== Arabidopsis thaliana GULLO2, L-gulonolactone oxidase 2 [Q6NQ66] ==

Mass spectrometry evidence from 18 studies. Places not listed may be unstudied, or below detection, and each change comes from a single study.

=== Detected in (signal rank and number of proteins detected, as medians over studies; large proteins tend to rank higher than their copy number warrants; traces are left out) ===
  root [#1200 of 4800 (7 studies, 170 to 2700)]
  seed [#1600 of 7800 (1 study)]
  dry seed [#1100 of 2800 (1 study)]
  whole plant [#2600 of 5600 (2 studies, 1900 to 3300)]
  shoot [#3000 of 6100 (2 studies, 2000 to 4000)]
  seedling [#3200 of 5800 (5 studies, 1800 to 3400)]

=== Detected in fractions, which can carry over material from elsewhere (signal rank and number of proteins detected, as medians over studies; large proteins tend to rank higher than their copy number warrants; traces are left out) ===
  seed, monosomes [#940 of 6300 (1 study)]
  seed, polysomes [#1100 of 5300 (1 study)]

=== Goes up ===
  Cvi-0 vs Col-0, imbibed seeds, polysomal fraction [seeds of Arabidopsis thaliana accession Cvi-0 vs seeds of Arabidopsis thaliana accession Col-0]: 2.2× (n=3)
  24 h white light vs 0 h (etiolated) [whole seedlings of Arabidopsis thaliana Col-0 grown 3 days in the dark]: 1.8× (n=3)
  carbon starvation vs control with carbon [Arabidopsis thaliana Col-0 plants]: 3.8× (n=4)
  nitrogen starvation vs control with nitrogen [Arabidopsis thaliana Col-0 plants]: 1.8× (n=4)
  carbon starvation vs control with carbon, in atg5 knockout [Arabidopsis thaliana plants]: 3.2× (n=4)
  nitrogen starvation vs control with nitrogen, in atg5 knockout [Arabidopsis thaliana plants]: 1.9× (n=4)
  carbon starvation vs control with carbon, in atg7 knockout [Arabidopsis thaliana plants]: 1.9× (n=4)

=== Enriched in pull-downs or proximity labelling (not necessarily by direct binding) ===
  AHA-labelled click enrichment vs no-AHA control [click-enriched newly synthesized proteins from Arabidopsis thaliana seedlings]: 3.4× (n=4)